== STK26, Serine/threonine-protein kinase 26 in Homo sapiens (entries 1 to 226 of 678) ==

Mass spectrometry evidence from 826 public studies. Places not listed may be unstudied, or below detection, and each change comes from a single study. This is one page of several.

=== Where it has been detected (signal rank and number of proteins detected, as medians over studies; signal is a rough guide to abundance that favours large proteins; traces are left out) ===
anterior lens capsule	#190 of 5500 (1 study)
articular chondrocytes	#270 of 7200 (1 study)
cartilage chondrocytes	#320 of 3100 (1 study)
Flp-In 293 cells	#680 of 7700 (1 study)
iPSC-derived cardiomyocyte differentiation culture	#530 of 4400 (1 study)
HMy2.C1R cells	#710 of 7700 (1 study)
LS1034 cells	#760 of 7900 (1 study)
SEM cells	#780 of 8100 (1 study)
H9 embryonic stem cells	#580 of 4600 (1 study)
cartilage	#220 of 620 (1 study)
KBM-7 cells	#800 of 7500 (1 study)
BeWo b30 cells	#590 of 4000 (1 study)
embryoid bodies	#810 of 7200 (1 study)
embryonic stem cells	#820 of 7100 (6 studies, 690 to 1100)
SET-2 cells	#750 of 5900 (1 study)
TEX cells	#820 of 6800 (1 study)
HEK293 Flp-In cells	#930 of 8400 (1 study)
Flp-In T-REx 293 cells	#930 of 8300 (1 study)
H460 cells	#840 of 6500 (1 study)
MOLT-4 cells	#780 of 5600 (2 studies, 710 to 860)
KG-1 cells	#820 of 6000 (1 study)
iPS cells	#630 of 3400 (5 studies, 480 to 1500)
OCI-AML5 cells	#850 of 5900 (1 study)
H4 neuroglioma cells	#650 of 3500 (1 study)
lymphoma cell lines	#1100 of 9100 (1 study)
naive T cells	#830 of 5400 (1 study)
B cells	#770 of 4400 (2 studies, 470 to 1100)
ME-1 cells	#890 of 5800 (1 study)
memory T cells	#890 of 5500 (1 study)
RPMI-8226 cells	#940 of 6200 (2 studies, 730 to 1200)
OE33 cells	#820 of 4600 (2 studies, 520 to 1100)
HEL92.1.7 cells	#920 of 5800 (1 study)
stem cell-derived cerebral organoids	#930 of 5600 (1 study)
KG-1a cells	#980 of 6000 (1 study)
CD3+ T cells	#710 of 3100 (1 study)
induced pluripotent stem cells	#1100 of 7200 (19 studies, middle half 810 to 1500)
NALM-6 cells	#1200 of 8100 (1 study)
iPSC-derived cardiac cells	#1100 of 6800 (1 study)
thymus	#720 of 3100 (1 study)
MM6 cells	#1000 of 5900 (1 study)
HAP1 cells	#1100 of 7100 (10 studies, middle half 1000 to 1400)
SKM-1 cells	#1000 of 6000 (1 study)
cerebral organoids	#1000 of 6100 (6 studies, 570 to 3000)
MM.1S cells	#980 of 5400 (7 studies, 450 to 1300)
HL-60 cells	#830 of 3800 (5 studies, 530 to 860)
Mono-Mac-6 cells	#1000 of 6000 (1 study)
leukemic stem/progenitor cells	#1200 of 7800 (1 study)
Kasumi-1 cells	#920 of 4500 (3 studies, 640 to 2000)
CD8+ T cells	#700 of 2600 (3 studies, 490 to 740)
peripheral blood mononuclear cells	#1100 of 5900 (5 studies, 650 to 2300)
PLB-985 cells	#1100 of 5900 (1 study)
OCI cells	#770 of 2900 (1 study)
cultured cancer cells	#1300 of 8300 (1 study)
OPM-2 cells	#1300 of 8100 (1 study)
H441 cells	#1300 of 7600 (3 studies, 1200 to 1800)
A431/CCKBR cells	#860 of 3500 (1 study)
SiHa cells	#550 of 1400 (1 study)
Jurkat cells	#1100 of 5900 (18 studies, middle half 980 to 1400)
lymphoblastoid cells	#880 of 3600 (2 studies, 780 to 980)
EOL-1 cells	#1100 of 5900 (1 study)
PL-21 cells	#1100 of 5700 (1 study)
C1R cells	#710 of 2200 (1 study)
iPSC-derived myoblasts	#1200 of 5700 (1 study)
K562 cells	#1200 of 5900 (23 studies, middle half 1000 to 1400)
umbilical cord blood	#710 of 2200 (1 study)
U251 cells	#1200 of 6600 (2 studies, 960 to 1500)
KMS-34 cells	#1000 of 4700 (1 study)
CD4+ T cells	#1100 of 5200 (4 studies, 670 to 2600)
iPSC-derived podocytes	#890 of 3400 (1 study)
D283 Med cells	#1500 of 9600 (1 study)
T cells	#940 of 3700 (7 studies, 580 to 1800)
mobilized peripheral blood CD34+ cells	#1400 of 8300 (1 study)
Capan-2 cells	#1100 of 4900 (1 study)
urothelial tumoroids	#950 of 3800 (1 study)
SIG-M5 cells	#1200 of 5800 (1 study)
intestinal epithelial cell monolayers	#1100 of 5500 (1 study)
conventional CD4+ T cells	#850 of 3000 (1 study)
HD-MB03 cells	#1000 of 4300 (2 studies, 500 to 1500)
UT-7 cells	#1200 of 5900 (1 study)
peripheral blood leukocytes	#1000 of 4100 (1 study)
peripheral blood leukemia cells	#1200 of 5600 (3 studies, 1100 to 1500)
SKOV3-IP1 cells	#1300 of 6300 (1 study)
articular cartilage	#990 of 3800 (2 studies, 110 to 1900)
blood neutrophils	#1000 of 4000 (6 studies, 500 to 1700)
MOLM-13 cells	#1200 of 5800 (3 studies, 740 to 2200)
CD34+ hematopoietic stem/progenitor cells	#1400 of 7000 (1 study)
skin-derived mast cells	#1000 of 4100 (1 study)
KCNR cells	#1500 of 8700 (1 study)
Calu-3 cells (Homo sapiens with Severe acute respiratory syndrome coronavirus 2)	#1400 of 7400 (4 studies, 990 to 3000)
urothelial tumor cells	#1000 of 3700 (1 study)
neutrophils	#910 of 3000 (4 studies, 700 to 1200)
LM3 cells	#1200 of 5300 (1 study)
HLE-B3 cells	#1100 of 4600 (1 study)
prostate cancer organoids	#1400 of 7100 (1 study)
EGI-1 cells	#1300 of 5800 (1 study)
HEK293T cells	#1200 of 5300 (44 studies, middle half 930 to 1500)
HaCaT cells	#1600 of 8400 (3 studies, 1200 to 2300)
RCC4 cells	#1400 of 6300 (1 study)
blood serum	#630 of 1300 (1 study)
neural progenitor cells	#1500 of 7300 (3 studies, 760 to 3600)
ML-2 cells	#1300 of 5800 (1 study)
naive B cells	#1000 of 3300 (2 studies, 600 to 1400)
3D intestinal model	#580 of 1100 (1 study)
HUVEC-CS cells	#1400 of 5900 (1 study)
enteroids	#1400 of 6300 (1 study)
C-33 A cells	#660 of 1400 (1 study)
LNCaP AI cells	#1500 of 6700 (1 study)
Caki-1 cells	#850 of 2200 (1 study)
CHLA-266 cells	#950 of 2700 (1 study)
VL-17A cells	#1400 of 6100 (1 study)
GAMG cells	#1500 of 7000 (2 studies, 1400 to 1600)
neural stem cells	#1700 of 8400 (2 studies, 1600 to 1800)
regulatory T cells	#1000 of 3100 (1 study)
RS4;11 cells	#1400 of 5800 (1 study)
2-cell embryo	#1400 of 6100 (1 study)
SiHa cells (Homo sapiens with Human papillomavirus type 16)	#1200 of 3900 (1 study)
HEK293 cells	#1400 of 6000 (45 studies, middle half 1200 to 1600)
U937 cells	#1400 of 5400 (6 studies, 1100 to 1900)
Patu-T cells	#980 of 2800 (1 study)
SW480 cells	#1600 of 6900 (7 studies, 770 to 3000)
mammary epithelial and breast cancer cell lines	#1200 of 4300 (1 study)
Panc-1 cells	#1500 of 6200 (6 studies, 1100 to 1900)
AMO-1 cells	#1200 of 3900 (2 studies, 700 to 1700)
HEL cells	#1400 of 5500 (1 study)
AML cells	#1500 of 5800 (4 studies, 1300 to 1900)
AML blasts	#1500 of 5800 (2 studies, 1300 to 1600)
tear fluid	#1000 of 2700 (6 studies, 350 to 1200)
CD4+CCR6+ T cells	#1400 of 5000 (1 study)
SW620 cells	#1600 of 6700 (4 studies, 1000 to 2900)
NCI-H660 cells	#1900 of 9500 (1 study)
A2780 cells	#1700 of 7300 (3 studies, 890 to 2200)
NCM460 cells	#720 of 1300 (1 study)
OCI-AML2 cells	#1400 of 5200 (2 studies, 1100 to 1700)
Expi293F cells	#1200 of 3400 (1 study)
germinal vesicle oocytes	#1500 of 6000 (1 study)
platelets	#1200 of 3500 (3 studies, 1000 to 1400)
MCF7-TR cells	#1100 of 3100 (1 study)
JHOC-5 cells	#1700 of 6900 (2 studies, 1600 to 1800)
MNT-1 cells	#1500 of 5800 (2 studies, 1500 to 1600)
NB4 cells	#1400 of 4900 (2 studies, 940 to 1900)
peripheral blood AML blasts	#1500 of 5500 (1 study)
NCI-H929 cells	#1900 of 8500 (1 study)
Panc 10.05 cells	#1500 of 5500 (1 study)
HEK293T cells (Homo sapiens with Severe acute respiratory syndrome coronavirus 2)	#1500 of 5200 (1 study)
EBC-1 cells	#1500 of 5000 (2 studies, 1400 to 1600)
blood platelets	#1100 of 2600 (4 studies, 760 to 1600)
SD-1 cells	#1600 of 5700 (1 study)
CD34+ bone marrow cells	#1300 of 4100 (1 study)
HPNE cells	#1500 of 4900 (1 study)
NT2-D1 cells	#1500 of 4800 (1 study)
MEG-01 cells	#1800 of 7300 (2 studies, 1600 to 2100)
T-REx-293 cells	#1800 of 7100 (2 studies, 1200 to 2400)
low-density neutrophils	#1200 of 3200 (1 study)
iPSC-derived retinal pigment epithelium	#1900 of 7600 (1 study)
LP-1 cells	#1900 of 8100 (1 study)
Ramos cells	#1600 of 5500 (4 studies, 970 to 3000)
pancreatic cancer cells	#1800 of 7000 (2 studies, 880 to 2800)
SH-SY5Y cells	#1900 of 7500 (11 studies, middle half 1400 to 2900)
MCF7 and T47D cells	#1900 of 7400 (1 study)
A673 cells	#1700 of 5900 (2 studies, 980 to 2400)
tumor pericytes	#1600 of 5600 (1 study)
RKO cells	#1700 of 5900 (7 studies, 870 to 3300)
3D intestinal model (Homo sapiens with Entamoeba histolytica)	#780 of 1200 (1 study)
OCI-AML3 cells	#1500 of 4300 (3 studies, 1300 to 2400)
HEK293A cells	#1500 of 4400 (1 study)
MO3.13 cells	#920 of 1700 (3 studies, 880 to 1000)
iPSC-derived midbrain progenitor cells	#1800 of 6700 (1 study)
ocular surface	#900 of 1600 (1 study)
hepatic progenitor cells	#1300 of 3400 (1 study)
iPSC-derived cardioids	#1500 of 4600 (1 study)
PeTa cells	#1400 of 3700 (1 study)
ABC-1 cells	#1300 of 3300 (1 study)
PSN1 cells	#2200 of 8900 (1 study)
ChiPS4 cells	#1400 of 3900 (1 study)
MV4-11 cells	#1800 of 6300 (6 studies, 1200 to 2300)
MIA PaCa-2 cells	#1700 of 5200 (9 studies, middle half 1400 to 2300)
JJN-3 cells	#2100 of 8400 (1 study)
urothelial cells (Homo sapiens with BK polyomavirus)	#2000 of 7500 (1 study)
chronic lymphocytic leukemia cells	#1400 of 3800 (3 studies, 1300 to 2000)
urothelial cells	#2000 of 7500 (1 study)
bronchoalveolar lavage fluid	#1600 of 4600 (1 study)
retinal pigment epithelium	#2000 of 7100 (1 study)
THP-1 cells	#1700 of 5100 (15 studies, middle half 1300 to 2100)
intestinal organoid monolayers (Homo sapiens with microbial community)	#1900 of 6300 (1 study)
U1 cells (Homo sapiens with Human immunodeficiency virus 1)	#1900 of 6400 (1 study)
HPAF-II cells	#1500 of 3800 (2 studies, 1100 to 1800)
coronary artery smooth muscle cells	#1500 of 3700 (2 studies, 700 to 2200)
H1299 cells	#2000 of 7300 (3 studies, 1300 to 2300)
cardiac microtissue	#1400 of 3300 (1 study)
OVCAR-3 cells	#1900 of 6000 (2 studies, 1400 to 2300)
HT-29 cells	#2100 of 7100 (6 studies, 920 to 3600)
RD cells	#2100 of 7700 (2 studies, 1800 to 2500)
MCF10A cells	#1900 of 6300 (7 studies, 1200 to 3800)
brainstem organoids	#1300 of 3000 (1 study)
colorectal cancer organoids	#1900 of 6200 (3 studies, 1400 to 2300)
cancer cell lines	#2100 of 6900 (2 studies, 1900 to 2300)
iPSC-derived cardiomyocytes	#1700 of 4600 (8 studies, middle half 1200 to 2300)
LUHMES cells	#1700 of 4700 (2 studies, 1600 to 1800)
SCaBER cells	#1800 of 5400 (1 study)
THP-1 cells (Homo sapiens with Semliki Forest virus)	#1800 of 4900 (1 study)
BT-20 cells	#1600 of 4000 (1 study)
PANC-1 and stellate cell co-culture	#1200 of 2200 (1 study)
urinary bladder	#1700 of 4600 (1 study)
SW48 cells	#1500 of 3400 (1 study)
OCI-Ly1 cells	#2300 of 7900 (1 study)
induced hepatocytes	#1900 of 5900 (1 study)
jejunal enteroids	#2100 of 6700 (1 study)
MCF-7 cells	#1700 of 4600 (29 studies, middle half 1200 to 2000)
hESC-derived organoids	#2200 of 7200 (1 study)
Mast97 cells	#2400 of 8700 (1 study)
PC-3 and PC-3M cells	#1300 of 2600 (1 study)
ACH-3P cells	#1300 of 2600 (1 study)
cardiac organoids	#1900 of 5100 (2 studies, 1700 to 2000)
trophoblast stem cells	#1700 of 4400 (1 study)
colon organoids	#1900 of 5400 (2 studies, 1500 to 2400)
CD4+ CAR-T cells	#1900 of 5100 (1 study)
HCT-15 cells	#2000 of 5900 (2 studies, 1400 to 2600)
CD8+ CAR-T cells	#2100 of 6400 (1 study)
PNT1A cells	#1900 of 5300 (1 study)
iPSC-derived neuronal cells	#2300 of 7600 (1 study)
SaOS-2 cells	#1900 of 5400 (2 studies, 1300 to 2600)
tumor-associated macrophages	#1800 of 4700 (2 studies, 1400 to 2200)
AsPC-1 cells	#1700 of 4000 (3 studies, 1600 to 2100)
sputum	#1300 of 2600 (1 study)
bladder cancer cell lines	#1900 of 4900 (1 study)
KM12 cells	#2000 of 5500 (2 studies, 1400 to 2500)